**Rattus norvegicus Ubiquitin carboxyl-terminal hydrolase 2 (Usp2)**

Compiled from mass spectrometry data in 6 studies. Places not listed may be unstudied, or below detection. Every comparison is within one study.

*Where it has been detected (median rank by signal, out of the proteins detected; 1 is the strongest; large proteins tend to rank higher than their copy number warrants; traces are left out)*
  spleen | #600 of 2600 (1 study)
  lung | #960 of 2700 (1 study)
  heart ventricle | #960 of 2100 (1 study)
  skeletal muscle | #920 of 1700 (1 study)
  testis | #1500 of 2900 (1 study)
  heart | #2800 of 5500 (4 studies, 1300 to 3200)

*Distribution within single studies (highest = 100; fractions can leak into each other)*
  spleen 100, kidney 99, skeletal muscle 68, liver 53, down to testis 25

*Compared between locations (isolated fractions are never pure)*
  kidney vs lung [Rattus norvegicus]: 2× higher (n=8, technical repeats)
  skeletal muscle vs heart [Rattus norvegicus]: 2.7× higher (n=8, technical repeats)

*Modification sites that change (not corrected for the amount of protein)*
  S143 phosphorylation (Q5U349): DNP vs untreated [differentiated rat L6 myotubes]: 11× higher (n=4)
  S143 phosphorylation (Q5U349): AICAR and A-769662 vs untreated [differentiated rat L6 myotubes]: 1.9× higher (n=3)